**CDIPT (CDP-diacylglycerol--inositol 3-phosphatidyltransferase) in Canis lupus**

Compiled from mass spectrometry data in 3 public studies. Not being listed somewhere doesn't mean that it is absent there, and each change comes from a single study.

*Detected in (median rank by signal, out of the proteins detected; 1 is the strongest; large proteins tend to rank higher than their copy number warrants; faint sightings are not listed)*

• endothelial colony-forming cells  no. 1600 of 7200 (1 study)
• mammary tumor  no. 1400 of 2000 (1 study)

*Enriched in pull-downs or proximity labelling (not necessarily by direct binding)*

• anti-GFP pull-downs from MDCK-C7 cells expressing tagged human claudins or GFP | claudin 10b pull-down vs GFP alone | 3.5-fold (n=4)
• anti-GFP pull-downs from MDCK-C7 cells expressing tagged human claudins or GFP | claudin 12 pull-down vs GFP alone | 5.9-fold (n=4)
• anti-GFP pull-downs from MDCK-C7 cells expressing tagged human claudins or GFP | claudin 15 pull-down vs GFP alone | 2.9-fold (n=4)
• anti-GFP pull-downs from MDCK-C7 cells expressing tagged human claudins or GFP | claudin 18.1 pull-down vs GFP alone | 3.5-fold (n=4); this study has 2 more such comparisons